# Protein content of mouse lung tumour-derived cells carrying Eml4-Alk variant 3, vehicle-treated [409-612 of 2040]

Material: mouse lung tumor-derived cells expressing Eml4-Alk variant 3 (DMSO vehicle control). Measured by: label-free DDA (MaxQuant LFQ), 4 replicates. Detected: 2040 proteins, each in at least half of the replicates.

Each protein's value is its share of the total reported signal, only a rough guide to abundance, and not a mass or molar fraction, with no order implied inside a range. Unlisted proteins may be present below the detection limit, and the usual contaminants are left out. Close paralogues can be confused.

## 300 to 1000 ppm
Abcf2
Acadl
Actr2
Aifm1
Arpc1b
Arpc2
Bzw1
Capza1
Copb2
Copg1
Coro1c
Cs
Cyb5r3
Ddx17
Dpysl2
Eef1b
Ehd4
Eif1ax/Eif1a
Eif2a
Eif2s2
Eif4h
Fkbp1a
Fus
Fxr1
Gcn1
Gnai2
Got1
Iars1
Idh2
Immt
Itgb1
Lrrc59
Mat2a
Mcm4
Mcm6
Me1
Myo1c
Naa15
Pcbp2
Psma6
Psmc3
Psmc4
Psmc5
Psmd6
Rab14
Rab7a
Rangap1
Rhoa
Sars1
Sf3b3
Smc1a
Snrnp200
Tjp1
Tpp2
Twf1
Uso1

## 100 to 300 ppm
2200002D01Rik
Acaa2
Acot7
Actr3
Adsl
Adss2
Aldh18a1
Alyref/Alyref2
Anp32b
Anxa11
Anxa8
Aprt
Arf4
Arhgap1
Arhgef2
Asns
Atp5f1c
Atp6v1a
Bcap31
Bclaf1
Bsg
Btf3
Bub3
Cacybp
Camk2d
Cand1
Capg
Cars1
Cavin1
Cbx3
Cd2ap
Chd4
Ckap5
Cobll1
Copb1
Cops2
Csnk2a1
Ctnnb1
Ctps1
Dbn1
Ddost
Ddx19a
Dsp
Dstn
Dut
Eif3g
Eif4g2
Eif6
Fabp5
Fh
Fubp1
Fubp3
G3bp2
Gpd2
Gsto1
Hadha
Hars1
Hdgf
Hk1
Hnrnpa0
Hspa4l
Idh3a
Idh3b
Igf2bp1
Ilf3
Impa1
Ipo7
Itga3
Kif5b
Larp1
Lonp1
Lrpprc
Luc7l2
Mapk1
Mars1
Mcm5
Mki67
Myl12a
Nherf1
Npepps
Nsfl1c
Nsun2
Numa1
Nup93
Ogfr
Pacsin2
Pafah1b1
Pak2
Parp1
Pfas
Pnn
Ppa1
Ppib
Ppp1ca
Prrc2c
Psip1
Psma2
Psmb1
Psmb4
Psmb6
Psmc6
Psmd12
Psmd14
Psmd4
Psmd7
Qars1
Rab2a
Rab6a/Rab6b
Ranbp1
Rap1b
Rdx
Rnh1
Rpl22l1
Rpl30
Rpl34
Rpl36
Rpl36a
Rpl37a
Rpn2
Rps15
Rps17
Rps21
Rps28
Rtcb
Sdha
Sec31a
Septin9
Sf3a1
Slc12a2
Slc3a2
Slk
Smc2
Smc3
Snx2
Srm
Srrt
Stam2
Sumo2
Tagln2
Tmsb4x
Tnks1bp1
Trap1
Ubap2l
Umps
Uqcrc1
Uqcrc2
Usp5
Yars1